Title: Zea mays LOC542554 – Protoporphyrinogen oxidase [C0P5U0]

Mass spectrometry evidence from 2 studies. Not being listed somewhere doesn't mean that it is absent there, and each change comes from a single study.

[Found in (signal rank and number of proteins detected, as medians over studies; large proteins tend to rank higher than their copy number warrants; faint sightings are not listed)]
  leaf  no. 700 of 1400 (2 studies, 690 to 710)

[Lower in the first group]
  leaves of popcorn maize seedlings of the osmotic-tolerant inbred line 1824-2; PEG osmotic stress vs control in tolerant line: 5.3× (n=3)
  leaves of popcorn maize seedlings of the osmotic-sensitive inbred line 1877-3; PEG osmotic stress vs control in sensitive line: 12× (n=3)